# BMP2K BMP2 inducible kinase, Gallus gallus [E1C764]

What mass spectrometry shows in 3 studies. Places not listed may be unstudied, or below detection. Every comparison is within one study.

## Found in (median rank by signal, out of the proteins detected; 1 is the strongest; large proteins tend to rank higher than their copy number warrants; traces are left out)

bursa of Fabricius (Gallus gallus with Reticuloendotheliosis virus) — no. 1700 of 5600 (1 study)
liver — no. 2800 of 5300 (1 study)

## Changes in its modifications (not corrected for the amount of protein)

S991 phosphorylation (E1C764): chicken embryos (blastoderm); 4 h incubation at 37.8 °C vs diapause: 1.3× lower (n=3)
T802 phosphorylation (E1C764): chicken embryos (blastoderm); 4 h incubation at 37.8 °C vs diapause: 1.3× lower (n=3)